# A0A5F4C493, Ig-like domain-containing protein in Canis lupus

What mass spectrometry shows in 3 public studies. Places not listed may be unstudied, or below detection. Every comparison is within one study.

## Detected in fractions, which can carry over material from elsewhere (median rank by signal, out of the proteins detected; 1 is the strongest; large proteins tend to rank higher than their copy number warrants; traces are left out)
* proximal colon, mucus: #290 of 3200 (1 study)
* blood serum, depleted of abundant proteins: #110 of 370 (1 study)
* cecum, mucus: #400 of 2700 (1 study)
* distal colon, mucus: #530 of 3600 (1 study)
* jejunum, mucus: #880 of 3500 (1 study)
* duodenum, mucus: #900 of 3300 (1 study)

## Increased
* uncomplicated babesiosis vs healthy [serum of domestic dogs]: 1.4-fold (n=18)
* complicated babesiosis vs healthy [serum of domestic dogs]: 1.6-fold (n=14)